**A0A0D9R6K0 Pribosyltran_N domain-containing protein in Chlorocebus sabaeus**

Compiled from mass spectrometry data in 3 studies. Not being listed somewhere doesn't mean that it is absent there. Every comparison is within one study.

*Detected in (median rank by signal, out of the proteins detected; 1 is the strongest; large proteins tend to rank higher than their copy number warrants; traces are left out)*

COS-7 cells | #3200 of 7900 (1 study)
Vero E6 cells (Chlorocebus sabaeus with Severe acute respiratory syndrome coronavirus 2) | #3100 of 5300 (2 studies, 2600 to 3600)
Vero E6 cells | #3900 of 6100 (1 study)